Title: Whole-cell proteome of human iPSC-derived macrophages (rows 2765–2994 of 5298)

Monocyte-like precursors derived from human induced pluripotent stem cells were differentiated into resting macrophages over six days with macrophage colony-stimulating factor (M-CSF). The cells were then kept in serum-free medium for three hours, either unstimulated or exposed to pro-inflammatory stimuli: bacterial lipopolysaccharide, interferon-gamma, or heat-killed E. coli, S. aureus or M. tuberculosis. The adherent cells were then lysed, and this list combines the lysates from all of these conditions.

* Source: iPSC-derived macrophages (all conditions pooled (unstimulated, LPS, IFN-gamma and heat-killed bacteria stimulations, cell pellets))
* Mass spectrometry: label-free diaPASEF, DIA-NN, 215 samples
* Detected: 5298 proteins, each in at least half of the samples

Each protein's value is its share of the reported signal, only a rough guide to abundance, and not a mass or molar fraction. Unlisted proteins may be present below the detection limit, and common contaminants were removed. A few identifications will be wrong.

rank	gene	amount (ppm)	seen_in
2765	HOMER3	45	214/215
2766	DNAJC9	45	215/215
2767	VKORC1L1	45	212/215
2768	MRPS16	45	197/215
2769	SEPTIN10	45	215/215
2770	TRAPPC4	45	215/215
2771	MRPL37	45	212/215
2772	ZNF326	45	215/215
2773	GNG12	45	212/215
2774	DUSP22	45	215/215
2775	MEX3A	45	205/215
2776	MTPN	45	210/215
2777	DNAJA3	45	213/215
2778	FLNC	45	193/215
2779	FN1	45	198/215
2780	HSPA14	45	215/215
2781	RETSAT	45	214/215
2782	TRAPPC5	45	215/215
2783	NUDT1	45	215/215
2784	KGD4	45	191/215
2785	HECTD3	45	215/215
2786	SCYL2	45	215/215
2787	ADI1	45	207/215
2788	COX5A	45	169/215
2789	ANKHD1	45	215/215
2790	SRSF10	44	215/215
2791	CNOT10	44	214/215
2792	CFL2	44	215/215
2793	CCL3	44	210/215
2794	ZC3H11A	44	215/215
2795	MB21D2	44	214/215
2796	UBXN4	44	187/215
2797	MRRF	44	193/215
2798	ANKRD44	44	215/215
2799	UBAC1	44	215/215
2800	ABCF2	44	213/215
2801	HLA-C	44	195/215
2802	ADGRE2	44	215/215
2803	AHCYL2	44	166/215
2804	PGP	44	214/215
2805	PTPRO	44	212/215
2806	SETD7	44	207/215
2807	MYD88	44	208/215
2808	B2M	44	176/215
2809	FXR2	44	200/215
2810	ALG1	44	187/215
2811	AGPAT3	44	210/215
2812	RABGGTB	44	188/215
2813	CNOT1	44	215/215
2814	NHLRC3	44	215/215
2815	PPIL4	44	186/215
2816	TOR1B	44	215/215
2817	SRP19	44	203/215
2818	AK4	44	204/215
2819	MMGT1	44	182/215
2820	ATAD3B	44	178/215
2821	ZFYVE21	44	194/215
2822	CUL2	44	205/215
2823	SLTM	44	173/215
2824	ASL	44	175/215
2825	AKAP13	44	215/215
2826	SMARCA4	44	210/215
2827	SAR1B	44	201/215
2828	MIPEP	44	206/215
2829	TRAPPC12	44	215/215
2830	COA6	44	180/215
2831	PALD1	44	215/215
2832	TNIP1	44	196/215
2833	STK25	44	205/215
2834	CD59	43	173/215
2835	PLEK2	43	208/215
2836	ABHD11	43	213/215
2837	ZFPL1	43	173/215
2838	RGS19	43	215/215
2839	TSR1	43	207/215
2840	TRAPPC6B	43	205/215
2841	AFDN	43	215/215
2842	ZCCHC8	43	215/215
2843	BRIX1	43	214/215
2844	MRPS34	43	213/215
2845	CLPP	43	180/215
2846	PGM2L1	43	213/215
2847	NLRC4	43	215/215
2848	QTRT1	43	214/215
2849	RDH14	43	207/215
2850	COMMD9	43	192/215
2851	MYADM	43	210/215
2852	MRPL48	43	184/215
2853	RAB11FIP1	43	215/215
2854	COPS7A	43	185/215
2855	CLCN7	43	191/215
2856	PITHD1	43	212/215
2857	DBT	43	215/215
2858	NIFK	43	214/215
2859	TMEM30A	43	179/215
2860	EEF2K	43	158/215
2861	LIG3	43	212/215
2862	UBE2H	43	213/215
2863	SYNE3	43	208/215
2864	BAZ1A	43	213/215
2865	TSSC4	43	190/215
2866	CEMIP2	43	214/215
2867	PAPOLA	43	215/215
2868	PIK3CD	43	201/215
2869	UFSP2	42	215/215
2870	TRAPPC11	42	215/215
2871	SPG11	42	214/215
2872	GTPBP4	42	214/215
2873	DLGAP4	42	178/215
2874	GLG1	42	214/215
2875	BCKDHA	42	214/215
2876	STK26	42	197/215
2877	PCYT2	42	212/215
2878	RPTOR	42	213/215
2879	SCRIB	42	215/215
2880	EEPD1	42	206/215
2881	TDRKH	42	213/215
2882	EP300	42	215/215
2883	KRAS	42	215/215
2884	PRPF31	42	207/215
2885	TUBGCP3	42	212/215
2886	NDRG1	42	183/215
2887	EXOC6B	42	215/215
2888	WDR5	42	215/215
2889	ADSS1	42	215/215
2890	MON2	42	215/215
2891	CCDC6	42	213/215
2892	PHYKPL	42	212/215
2893	YIPF3	42	188/215
2894	ALDH1A2	42	177/215
2895	SLC12A5	42	177/215
2896	MKRN2	42	183/215
2897	CPSF3	42	215/215
2898	RRM2B	42	183/215
2899	ELP3	42	213/215
2900	UBA3	42	214/215
2901	CSTF3	42	214/215
2902	EIF3K	42	215/215
2903	EEF1E1	42	209/215
2904	XPOT	42	215/215
2905	GTF3C5	42	209/215
2906	TLR8	42	204/215
2907	CPSF1	42	215/215
2908	MRPS5	42	213/215
2909	PELP1	42	211/215
2910	ROCK2	42	209/215
2911	ITGB7	42	212/215
2912	FCGR3A	42	204/215
2913	RBBP7	42	175/215
2914	CLIP2	41	213/215
2915	PARP12	41	211/215
2916	COMMD2	41	211/215
2917	ATP6V0D2	41	198/215
2918	RGPD3	41	181/215
2919	ACSF2	41	215/215
2920	PTGR3	41	215/215
2921	THYN1	41	191/215
2922	CRNKL1	41	215/215
2923	CRYZL1	41	214/215
2924	GIMAP8	41	215/215
2925	TLR1	41	195/215
2926	TSN	41	215/215
2927	TMEM87B	41	201/215
2928	ISOC1	41	215/215
2929	HSPA13	41	215/215
2930	RBP1	41	173/215
2931	ATP6AP2	41	215/215
2932	PPP1R8	41	215/215
2933	TRAF1	41	145/215
2934	MRPS22	41	215/215
2935	IRF2BPL	41	215/215
2936	DERL1	41	212/215
2937	AKT1	41	215/215
2938	MRPL47	41	215/215
2939	PLSCR1	41	210/215
2940	PSME4	41	215/215
2941	AHCTF1	41	214/215
2942	TMEM106B	41	214/215
2943	NES	41	215/215
2944	PIP4K2C	41	215/215
2945	MRPL45	41	214/215
2946	MIA3	41	215/215
2947	MRPL43	41	201/215
2948	SH3PXD2A	41	204/215
2949	ARFGEF2	41	215/215
2950	SMNDC1	41	212/215
2951	TP53I3	41	193/215
2952	FNBP1	41	201/215
2953	MMAA	41	212/215
2954	SUN2	41	210/215
2955	MRPL44	41	215/215
2956	CHMP7	41	205/215
2957	MAPKAPK2	41	212/215
2958	BRD4	41	215/215
2959	SEC62	41	173/215
2960	TANGO2	41	200/215
2961	DDX47	41	214/215
2962	EIF2D	41	215/215
2963	NXF1	41	213/215
2964	SF3B4	41	215/215
2965	RASA3	41	215/215
2966	GPKOW	41	213/215
2967	VPS33B	40	215/215
2968	UBA5	40	211/215
2969	IFIH1	40	175/215
2970	ISG20	40	119/215
2971	ERGIC2	40	181/215
2972	FRYL	40	215/215
2973	PPP4R2	40	214/215
2974	RAVER1	40	207/215
2975	TFIP11	40	211/215
2976	SLC27A4	40	215/215
2977	SLFN5	40	209/215
2978	DICER1	40	214/215
2979	COX7A2L	40	177/215
2980	BPNT1	40	196/215
2981	RIPOR1	40	212/215
2982	NME3	40	212/215
2983	XRN1	40	215/215
2984	FOXRED1	40	207/215
2985	PAK1	40	215/215
2986	GHDC	40	206/215
2987	MIX23	40	215/215
2988	COMMD7	40	215/215
2989	MOCS3	40	189/215
2990	ARID3A	40	215/215
2991	CDK1	40	198/215
2992	FIG4	40	215/215
2993	DDX27	40	215/215
2994	RASSF5	40	215/215